Proteins co-purifying with catalytically inactive FLAG-SPRTN E112A from etoposide-treated human MDA-MB-231 breast cancer cells

A FLAG-tagged SPRTN carrying the E112A substitution was purified from MDA-MB-231 breast cancer cells treated with etoposide and compared with control anti-FLAG pull-downs from cells given the same drug. SPRTN is a DNA-dependent metalloprotease that degrades proteins covalently stuck to DNA, such as topoisomerase complexes trapped by etoposide. E112 sits in the zinc-binding active-site motif, so this mutant cannot cut its substrates.

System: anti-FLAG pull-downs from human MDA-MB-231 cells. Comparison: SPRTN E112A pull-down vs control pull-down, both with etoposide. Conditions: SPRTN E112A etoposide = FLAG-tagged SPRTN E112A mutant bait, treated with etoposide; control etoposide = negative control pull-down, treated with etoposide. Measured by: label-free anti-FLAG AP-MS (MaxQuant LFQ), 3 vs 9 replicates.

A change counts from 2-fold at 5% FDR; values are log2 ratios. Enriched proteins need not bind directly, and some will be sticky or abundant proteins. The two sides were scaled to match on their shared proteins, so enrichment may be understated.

Of 507 proteins tested, 7 were enriched.

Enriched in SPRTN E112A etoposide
* VCP (Transitional endoplasmic reticulum ATPase) [+5.4]
* BAG2 (BAG family molecular chaperone regulator 2) [+5.1]
* RPS27A (Ubiquitin-ribosomal protein eS31 fusion protein) [+1.5]
* DNAJB6 (DnaJ homolog subfamily B member 6) [+1.4]

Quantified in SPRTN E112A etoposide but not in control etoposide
* SPRTN (DNA-dependent metalloprotease SPRTN) [3/3 replicates]
* MLF2 (Myeloid leukemia factor 2) [3/3 replicates]
* NISCH (Nischarin) [3/3 replicates]

The segregase VCP (p97), a known SPRTN partner, is the most enriched of the proteins measured in both pull-downs, accompanied by ubiquitin. The chaperones BAG2 and DNAJB6 are also enriched, but they appear with other tagged baits as well.